Vitis vinifera VIT_01s0010g01840, GRAM domain-containing protein

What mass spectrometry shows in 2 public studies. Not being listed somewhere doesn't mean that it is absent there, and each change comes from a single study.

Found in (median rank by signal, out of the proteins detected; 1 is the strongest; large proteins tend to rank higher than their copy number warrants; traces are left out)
leaf petiole (Vitis vinifera with Grapevine red blotch virus) [rank 1800 of 4000 (1 study)]
leaf petiole [rank 2000 of 3900 (1 study)]

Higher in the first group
berry mesocarp of Niagara Rosada grapevine | veraison vs pre-veraison | 3.4× (n=3)
berry mesocarp of Niagara Rosada grapevine | post-veraison vs pre-veraison | 6.2× (n=3)
berry mesocarp of Niagara Rosada grapevine | post-veraison vs veraison | 1.9× (n=3)